Title: RPL26 (Ribosomal protein L26), Chlorocebus sabaeus

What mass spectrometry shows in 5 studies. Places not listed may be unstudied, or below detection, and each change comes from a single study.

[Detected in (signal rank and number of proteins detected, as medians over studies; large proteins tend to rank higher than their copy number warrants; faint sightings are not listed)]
COS-7 cells: no. 70 of 7900 (1 study)
Vero E6 cells: no. 280 of 5100 (2 studies, 250 to 320)
Vero E6 cells (Chlorocebus sabaeus with Severe acute respiratory syndrome coronavirus 2): no. 290 of 4300 (4 studies, 120 to 380)